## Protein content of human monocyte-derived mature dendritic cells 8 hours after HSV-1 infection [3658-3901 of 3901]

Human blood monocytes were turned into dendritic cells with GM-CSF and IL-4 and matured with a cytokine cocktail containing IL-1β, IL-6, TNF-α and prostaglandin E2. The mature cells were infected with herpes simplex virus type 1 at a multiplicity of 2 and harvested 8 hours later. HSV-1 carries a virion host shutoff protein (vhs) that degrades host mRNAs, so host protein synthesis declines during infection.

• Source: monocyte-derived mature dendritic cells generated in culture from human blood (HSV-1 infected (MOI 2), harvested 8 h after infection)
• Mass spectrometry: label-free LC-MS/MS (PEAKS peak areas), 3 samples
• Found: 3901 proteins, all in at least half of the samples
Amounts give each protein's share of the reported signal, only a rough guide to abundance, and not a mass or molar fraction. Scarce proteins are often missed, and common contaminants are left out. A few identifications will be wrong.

Guanine nucleotide exchange protein SMCR8 (SMCR8): 3.6 ppm; Suppressor of cytokine signaling 2 (SOCS2): 3.6 ppm, detected in 2 of 3; DNA-directed RNA polymerase II subunit RPB9 (POLR2I): 3.6 ppm; RalA-binding protein 1 (RALBP1): 3.6 ppm; Forkhead box protein O3 (FOXO3): 3.6 ppm; Wings apart-like protein homolog (WAPL): 3.6 ppm, detected in 2 of 3; POTE ankyrin domain family member I (POTEI): 3.5 ppm, detected in 2 of 3; Trafficking protein particle complex subunit 9 (TRAPPC9): 3.5 ppm; Clathrin heavy chain 2 (CLTCL1): 3.5 ppm, detected in 2 of 3; Myosin-11 (MYH11): 3.5 ppm, detected in 2 of 3; Kinesin-like protein KIF3B (KIF3B): 3.5 ppm; Erbin (ERBIN): 3.5 ppm.
ATP-dependent RNA helicase DDX24 (DDX24): 3.5 ppm; Dehydrogenase/reductase SDR family member 1 (DHRS1): 3.5 ppm, detected in 2 of 3; Large ribosomal subunit protein bL19m (MRPL19): 3.5 ppm, detected in 2 of 3; Msx2-interacting protein (SPEN): 3.4 ppm; Intraflagellar transport protein 27 homolog (IFT27): 3.4 ppm, detected in 2 of 3; O-phosphoseryl-tRNA(Sec) selenium transferase (SEPSECS): 3.4 ppm; 3',5'-cyclic-AMP phosphodiesterase 4A (PDE4A): 3.4 ppm; 6-phosphofructo-2-kinase/fructose-2,6-bisphosphatase 2 (PFKFB2): 3.4 ppm, detected in 2 of 3; DENN domain-containing protein 1A (DENND1A): 3.4 ppm; Tripartite motif-containing protein 26 (TRIM26): 3.4 ppm; ADP-ribosylation factor-related protein 1 (ARFRP1): 3.4 ppm, detected in 2 of 3; E3 ubiquitin-protein ligase UBR1 (UBR1): 3.4 ppm, detected in 2 of 3.
Krueppel-like factor 13 (KLF13): 3.4 ppm, detected in 2 of 3; RNA cytidine acetyltransferase (NAT10): 3.4 ppm, detected in 2 of 3; Transmembrane protein 87B (TMEM87B): 3.4 ppm; F-box/WD repeat-containing protein 11 (FBXW11): 3.3 ppm, detected in 2 of 3; Alanine--tRNA ligase, mitochondrial (AARS2): 3.3 ppm, detected in 2 of 3; Selenoprotein O (SELENOO): 3.3 ppm, detected in 2 of 3; Glycine amidinotransferase, mitochondrial (GATM): 3.3 ppm; Interferon-induced protein with tetratricopeptide repeats 3 (IFIT3): 3.3 ppm, detected in 2 of 3; Zinc finger protein 638 (ZNF638): 3.2 ppm, detected in 2 of 3; ADP-ribosylation factor-like protein 6-interacting protein 4 (ARL6IP4): 3.2 ppm; Protein disulfide isomerase CRELD1 (CRELD1): 3.2 ppm, detected in 2 of 3; CCR4-NOT transcription complex subunit 4 (CNOT4): 3.2 ppm, detected in 2 of 3.
STE20-related kinase adapter protein alpha (STRADA): 3.2 ppm; Protein SCO2 homolog, mitochondrial (SCO2): 3.2 ppm; Nuclear receptor coactivator 7 (NCOA7): 3.2 ppm, detected in 2 of 3; Progranulin (GRN): 3.2 ppm, detected in 2 of 3; Lymphoid-restricted membrane protein (LRMP): 3.2 ppm, detected in 2 of 3; DNA mismatch repair protein Msh2 (MSH2): 3.2 ppm, detected in 2 of 3; E3 ubiquitin-protein ligase ARIH2 (ARIH2): 3.1 ppm; ERI1 exoribonuclease 3 (ERI3): 3.1 ppm; GTPase-activating protein and VPS9 domain-containing protein 1 (GAPVD1): 3.1 ppm, detected in 2 of 3; Protein FAM117A (FAM117A): 3.1 ppm, detected in 2 of 3; Phospholipid-transporting ATPase IF (ATP11B): 3.1 ppm, detected in 2 of 3; Mediator of RNA polymerase II transcription subunit 24 (MED24): 3.1 ppm, detected in 2 of 3.
Sorting nexin-17 (SNX17): 3.1 ppm, detected in 2 of 3; Homer protein homolog 1 (HOMER1): 3.1 ppm, detected in 2 of 3; Rho guanine nucleotide exchange factor 17 (ARHGEF17): 3.1 ppm; Regulator of nonsense transcripts 3B (UPF3B): 3 ppm, detected in 2 of 3; Small ribosomal subunit protein mS39 (PTCD3): 3 ppm; TRAF3-interacting JNK-activating modulator (TRAF3IP3): 3 ppm; Gamma-enolase (ENO2): 3 ppm; Mitochondrial fission regulator 1-like (MTFR1L): 3 ppm, detected in 2 of 3; DNA ligase (LIG4): 3 ppm, detected in 2 of 3; Synaptojanin-1 (SYNJ1): 3 ppm, detected in 2 of 3; Mitogen-activated protein kinase kinase kinase 1 (MAP3K1): 3 ppm; Transcriptional repressor NF-X1 (NFX1): 3 ppm.
WD repeat domain phosphoinositide-interacting protein 4 (WDR45): 3 ppm; Two pore calcium channel protein 1 (TPCN1): 2.9 ppm, detected in 2 of 3; Large ribosomal subunit protein uL29m (MRPL47): 2.9 ppm, detected in 2 of 3; Propionyl-CoA carboxylase beta chain mitochondrial (PCCB): 2.9 ppm, detected in 2 of 3; UDP-N-acetylhexosamine pyrophosphorylase (UAP1): 2.9 ppm, detected in 2 of 3; General transcription factor 3C polypeptide 1 (GTF3C1): 2.9 ppm; von Willebrand factor A domain-containing protein 8 (VWA8): 2.9 ppm, detected in 2 of 3; Protein UL24 (UL24) from Human herpesvirus 1: 2.9 ppm, detected in 2 of 3; TBC1 domain family member 24 (TBC1D24): 2.9 ppm, detected in 2 of 3; Intersectin-1 (ITSN1): 2.9 ppm, detected in 2 of 3; Regulatory-associated protein of mTOR (RPTOR): 2.9 ppm, detected in 2 of 3; Immunoglobulin superfamily member 3 (IGSF3): 2.9 ppm.
Lipopolysaccharide-responsive and beige-like anchor protein (LRBA): 2.8 ppm; Surfeit locus protein 1 (SURF1): 2.8 ppm, detected in 2 of 3; Drebrin (DBN1): 2.8 ppm, detected in 2 of 3; Nipped-B-like protein (NIPBL): 2.8 ppm, detected in 2 of 3; Biorientation of chromosomes in cell division protein 1-like 1 (BOD1L1): 2.8 ppm; Iron-responsive element-binding protein 2 (IREB2): 2.8 ppm; Rho GTPase-activating protein 9 (ARHGAP9): 2.8 ppm, detected in 2 of 3; FSD1-like protein (FSD1L): 2.8 ppm, detected in 2 of 3; Zinc finger CCCH-type with G patch domain-containing protein (ZGPAT): 2.8 ppm, detected in 2 of 3; E3 ubiquitin-protein ligase Itchy homolog (ITCH): 2.8 ppm; SRSF protein kinase 1 (SRPK1): 2.8 ppm, detected in 2 of 3; Inositol-trisphosphate 3-kinase B (ITPKB): 2.8 ppm.
Rap guanine nucleotide exchange factor 6 (RAPGEF6): 2.7 ppm, detected in 2 of 3; Linker for activation of T-cells family member 2 (LAT2): 2.7 ppm, detected in 2 of 3; IQ motif and SEC7 domain-containing protein 2 (IQSEC2): 2.7 ppm; Nucleolar protein 6 (NOL6): 2.7 ppm; AP-5 complex subunit beta-1 (AP5B1): 2.7 ppm, detected in 2 of 3; Phosphatidylinositol 4,5-bisphosphate 3-kinase catalytic subunit beta isoform (PIK3CB): 2.7 ppm, detected in 2 of 3; Cytosolic carboxypeptidase 1 (AGTPBP1): 2.7 ppm; Leucine-rich repeat and calponin homology domain-containing protein 1 (LRCH1): 2.6 ppm; Lysophospholipase-like protein 1 (LYPLAL1): 2.6 ppm, detected in 2 of 3; Retinoblastoma-associated protein (RB1): 2.6 ppm; ATP-dependent RNA helicase DDX18 (DDX18): 2.6 ppm, detected in 2 of 3; Protein N-terminal asparagine amidohydrolase (NTAN1): 2.6 ppm, detected in 2 of 3.
Heat shock 70 kDa protein 6 (HSPA6): 2.6 ppm, detected in 2 of 3; Isobutyryl-CoA dehydrogenase, mitochondrial (ACAD8): 2.6 ppm; BCL2/adenovirus E1B 19 kDa protein-interacting protein 2 (BNIP2): 2.6 ppm, detected in 2 of 3; DnaJ homolog subfamily C member 1 (DNAJC1): 2.6 ppm; WD repeat domain phosphoinositide-interacting protein 3 (WDR45B): 2.6 ppm, detected in 2 of 3; Telomeric repeat-binding factor 2 (TERF2): 2.6 ppm, detected in 2 of 3; Synaptojanin-2-binding protein (SYNJ2BP): 2.6 ppm; KIAA0100 isoform CRA_a (KIAA0100): 2.6 ppm, detected in 2 of 3; AP-5 complex subunit mu-1 (AP5M1): 2.5 ppm; ADP-ribosylation factor GTPase-activating protein 3 (ARFGAP3): 2.5 ppm, detected in 2 of 3; Protein TSSC4 (TSSC4): 2.5 ppm, detected in 2 of 3; SH3 domain-binding protein 5-like (SH3BP5L): 2.5 ppm.
Thrombospondin-1 (THBS1): 2.5 ppm; GPALPP motifs-containing protein 1 (GPALPP1): 2.5 ppm; Protein SCAF11 (SCAF11): 2.5 ppm, detected in 2 of 3; PHD finger protein 6 (PHF6): 2.5 ppm, detected in 2 of 3; E3 ubiquitin-protein ligase RNF14 (RNF14): 2.5 ppm, detected in 2 of 3; RNA polymerase II-associated factor 1 homolog (PAF1): 2.4 ppm, detected in 2 of 3; PAX3- and PAX7-binding protein 1 (PAXBP1): 2.4 ppm; Beclin 1-associated autophagy-related key regulator (ATG14): 2.4 ppm, detected in 2 of 3; Exosome complex component CSL4 (EXOSC1): 2.4 ppm, detected in 2 of 3; ARHGAP12 protein (ARHGAP12): 2.4 ppm; Coiled-coil and C2 domain-containing protein 1A (CC2D1A): 2.4 ppm, detected in 2 of 3; Protein KHNYN (KHNYN): 2.4 ppm.
FERM, ARHGEF and pleckstrin domain-containing protein 2 (FARP2): 2.4 ppm, detected in 2 of 3; NAD kinase (NADK): 2.4 ppm, detected in 2 of 3; 6-phosphofructo-2-kinase/fructose-2 6-bisphosphatase 3 (PFKFB3): 2.4 ppm, detected in 2 of 3; TOX high mobility group box family member 4 (TOX4): 2.3 ppm, detected in 2 of 3; Pumilio homolog 1 (PUM1): 2.3 ppm, detected in 2 of 3; Cytokine receptor-like factor 2 (CRLF2): 2.3 ppm, detected in 2 of 3; Mov10 Moloney leukemia virus 10 homolog (Mouse) isoform CRA_a (MOV10): 2.3 ppm; Exocyst complex component 6 (EXOC6): 2.3 ppm; WD repeat-containing protein 41 (WDR41): 2.3 ppm, detected in 2 of 3; Cyclin-D1-binding protein 1 (CCNDBP1): 2.3 ppm, detected in 2 of 3; Uncharacterized protein C1orf122 (C1orf122): 2.3 ppm, detected in 2 of 3; Armadillo repeat-containing X-linked protein 3 (ARMCX3): 2.3 ppm, detected in 2 of 3.
Kinesin-like protein KIF1C (KIF1C): 2.3 ppm, detected in 2 of 3; Acyl-CoA 6-desaturase (FADS2): 2.3 ppm, detected in 2 of 3; Tyrosine-protein kinase JAK1 (JAK1): 2.2 ppm; Pre-mRNA-processing factor 39 (PRPF39): 2.2 ppm, detected in 2 of 3; Steroid receptor RNA activator 1 (SRA1): 2.2 ppm, detected in 2 of 3; Sorting nexin-30 (SNX30): 2.1 ppm, detected in 2 of 3; Histone deacetylase 3 (HDAC3): 2.1 ppm, detected in 2 of 3; Coiled-coil domain-containing protein 28B (CCDC28B): 2.1 ppm, detected in 2 of 3; Translocating chain-associated membrane protein 1 (TRAM1): 2.1 ppm; CDK2-associated and cullin domain-containing protein 1 (CACUL1): 2.1 ppm, detected in 2 of 3; Potassium voltage-gated channel subfamily KQT member 1 (KCNQ1): 2.1 ppm, detected in 2 of 3; AP-4 complex accessory subunit Tepsin (TEPSIN): 2.1 ppm.
Secernin-3 (SCRN3): 2 ppm, detected in 2 of 3; Golgin subfamily A member 4 (GOLGA4): 2 ppm, detected in 2 of 3; Pre-mRNA-splicing factor SYF1 (XAB2): 2 ppm; tRNA pseudouridine synthase (PUS1): 2 ppm, detected in 2 of 3; Mediator of RNA polymerase II transcription subunit 1 (MED1): 2 ppm; Ubiquitin-like protein NEDD8 (NEDD8): 2 ppm; WD repeat-containing protein 47 (WDR47): 1.9 ppm, detected in 2 of 3; DDB1- and CUL4-associated factor 1 (DCAF1): 1.9 ppm; TBC1 domain family member 2B (TBC1D2B): 1.9 ppm, detected in 2 of 3; Sterile alpha motif domain-containing protein 9 (SAMD9): 1.9 ppm, detected in 2 of 3; Activity-dependent neuroprotector homeobox protein (ADNP): 1.9 ppm, detected in 2 of 3; Molybdenum cofactor sulfurase (MOCOS): 1.9 ppm.
Growth arrest-specific protein 6 (GAS6): 1.8 ppm, detected in 2 of 3; Pre-mRNA-splicing factor CWC22 homolog (CWC22): 1.8 ppm, detected in 2 of 3; RNA 2'-O-methyltransferase FBLL1 (FBLL1): 1.8 ppm, detected in 2 of 3; Protein tyrosine phosphatase type IVA 1 (PTP4A1): 1.8 ppm, detected in 2 of 3; YTH domain-containing family protein 1 (YTHDF1): 1.8 ppm, detected in 2 of 3; 3'-5' RNA helicase YTHDC2 (YTHDC2): 1.8 ppm; Tectonin beta-propeller repeat-containing protein 1 (TECPR1): 1.8 ppm, detected in 2 of 3; Tetraspanin-33 (TSPAN33): 1.8 ppm, detected in 2 of 3; Exocyst complex component 5 (EXOC5): 1.7 ppm, detected in 2 of 3; Chromodomain-helicase-DNA-binding protein 8 (CHD8): 1.7 ppm, detected in 2 of 3; Solute carrier family 12 member 6 (SLC12A6): 1.7 ppm; MKL/myocardin-like protein 1 (MKL1): 1.7 ppm.
N-alpha-acetyltransferase 16, NatA auxiliary subunit (NAA16): 1.6 ppm; Gasdermin-E (GSDME): 1.6 ppm, detected in 2 of 3; Deoxynucleotidyltransferase terminal-interacting protein 1 (DNTTIP1): 1.6 ppm, detected in 2 of 3; Caspase-10 (CASP10): 1.6 ppm, detected in 2 of 3; Probable ATP-dependent RNA helicase DDX58 (DDX58): 1.6 ppm, detected in 2 of 3; Importin-8 (IPO8): 1.6 ppm; Protein KRI1 homolog (KRI1): 1.6 ppm; Mitochondrial glutamate carrier 1 (SLC25A22): 1.6 ppm, detected in 2 of 3; Ras-related protein Rab-44 (RAB44): 1.5 ppm, detected in 2 of 3; Diacylglycerol kinase (DGKQ): 1.5 ppm, detected in 2 of 3; Protein KASH5 (KASH5): 1.5 ppm; Leukocyte receptor cluster member 8 (LENG8): 1.5 ppm, detected in 2 of 3.
ATP-dependent RNA helicase DHX29 (DHX29): 1.5 ppm; PHD finger protein 3 (PHF3): 1.5 ppm; Oxysterol-binding protein-related protein 2 (OSBPL2): 1.4 ppm, detected in 2 of 3; Protein pelota homolog (PELO): 1.4 ppm; Mediator of RNA polymerase II transcription subunit 13 (MED13): 1.4 ppm, detected in 2 of 3; 5'-deoxynucleotidase HDDC2 (HDDC2): 1.4 ppm; CASP8 and FADD-like apoptosis regulator (CFLAR): 1.4 ppm, detected in 2 of 3; Transforming growth factor-beta receptor-associated protein 1 (TGFBRAP1): 1.4 ppm, detected in 2 of 3; Aryl hydrocarbon receptor (A0A1B0GVI7): 1.4 ppm, detected in 2 of 3; Kinesin-like protein KIF21A (KIF21A): 1.3 ppm; Eukaryotic translation initiation factor 4 gamma 3 (EIF4G3): 1.3 ppm; cAMP-dependent protein kinase catalytic subunit beta (PRKACB): 1.3 ppm, detected in 2 of 3.
Oxysterol-binding protein-related protein 1 (OSBPL1A): 1.3 ppm; Son of sevenless homolog 1 (SOS1): 1.3 ppm; Tyrosine-protein kinase JAK3 (JAK3): 1.3 ppm, detected in 2 of 3; Ankyrin repeat domain-containing protein SOWAHC (SOWAHC): 1.3 ppm, detected in 2 of 3; 39S ribosomal protein L4 mitochondrial (MRPL4): 1.3 ppm, detected in 2 of 3; Inactive hydroxysteroid dehydrogenase-like protein 1 (HSDL1): 1.2 ppm, detected in 2 of 3; Elongator complex protein 1 (ELP1): 1.2 ppm, detected in 2 of 3; Junction plakoglobin (JUP): 1.2 ppm; Integrator complex assembly factor BRAT1 (BRAT1): 1.2 ppm, detected in 2 of 3; Serine/threonine-protein kinase SMG1 (SMG1): 1.2 ppm; C-Jun-amino-terminal kinase-interacting protein 3 (MAPK8IP3): 1.2 ppm, detected in 2 of 3; HEAT repeat-containing protein 6 (HEATR6): 1.2 ppm.
Tuberin (TSC2): 1.2 ppm, detected in 2 of 3; Ral GTPase-activating protein subunit alpha-1 (RALGAPA1): 1.2 ppm, detected in 2 of 3; E1A-binding protein p400 (EP400): 1.1 ppm; Serine/threonine-protein kinase SIK2 (SIK2): 1.1 ppm; WD repeat-containing protein 81 (WDR81): 1.1 ppm; Lysine-specific demethylase 2A (KDM2A): 1 ppm, detected in 2 of 3; Torsin-1B (TOR1B): 1 ppm, detected in 2 of 3; 1-phosphatidylinositol 3-phosphate 5-kinase (PIKFYVE): 0.98 ppm, detected in 2 of 3; Ribonucleases P/MRP protein subunit POP1 (POP1): 0.97 ppm, detected in 2 of 3; Integrator complex subunit 12 (INTS12): 0.97 ppm, detected in 2 of 3; Semaphorin-4C (SEMA4C): 0.97 ppm, detected in 2 of 3; Selenocysteine insertion sequence-binding protein 2-like (SECISBP2L): 0.95 ppm.
Transcription initiation factor TFIID subunit 4 (TAF4): 0.93 ppm; Homer protein homolog 3 (HOMER3): 0.92 ppm, detected in 2 of 3; Epsin-2 (EPN2): 0.92 ppm, detected in 2 of 3; Centrosome-associated protein 350 (CEP350): 0.92 ppm; ETS-related transcription factor Elf-1 (ELF1): 0.92 ppm, detected in 2 of 3; Treacle protein (TCOF1): 0.91 ppm, detected in 2 of 3; Ankyrin repeat domain-containing protein 27 (ANKRD27): 0.87 ppm, detected in 2 of 3; 1-acyl-sn-glycerol-3-phosphate acyltransferase delta (AGPAT4): 0.86 ppm, detected in 2 of 3; Beta-1,4-galactosyltransferase 1 (B4GALT1): 0.85 ppm; Mediator of RNA polymerase II transcription subunit 4 (MED4): 0.82 ppm, detected in 2 of 3; Aryl hydrocarbon receptor nuclear translocator (ARNT): 0.82 ppm, detected in 2 of 3; Spermatogenesis-associated serine-rich protein 2 (SPATS2): 0.75 ppm, detected in 2 of 3.
General transcription factor 3C polypeptide 3 (GTF3C3): 0.73 ppm, detected in 2 of 3; Inactive phospholipase C-like protein 2 (PLCL2): 0.71 ppm, detected in 2 of 3; Solute carrier family 2, facilitated glucose transporter member 1 (SLC2A1): 0.7 ppm, detected in 2 of 3; Regulatory factor X-associated protein (RFXAP): 0.69 ppm, detected in 2 of 3; Probable E3 ubiquitin-protein ligase HERC1 (HERC1): 0.63 ppm, detected in 2 of 3; Non-canonical poly(A) RNA polymerase PAPD5 (PAPD5): 0.63 ppm, detected in 2 of 3; 2'-5'-oligoadenylate synthase 2 (OAS2): 0.58 ppm, detected in 2 of 3; Peptidylprolyl isomerase domain and WD repeat-containing protein 1 (PPWD1): 0.56 ppm, detected in 2 of 3; Phosphoinositide phospholipase C (PLCB1): 0.45 ppm, detected in 2 of 3; Phosphatidylinositol 4-kinase type 2-beta (PI4K2B): 0.4 ppm, detected in 2 of 3; Adenomatous polyposis coli protein (APC): 0.35 ppm, detected in 2 of 3; tRNA (guanine-N(7)-)-methyltransferase (METTL1): 0.32 ppm, detected in 2 of 3.
ATP-binding cassette sub-family C member 4 (ABCC4): 0.32 ppm, detected in 2 of 3; Probable ATP-dependent RNA helicase DDX47 (DDX47): 0.27 ppm, detected in 2 of 3; Sperm-specific antigen 2 (SSFA2): 0.23 ppm, detected in 2 of 3; Myosin phosphatase Rho-interacting protein (MPRIP): 0.2 ppm, detected in 2 of 3.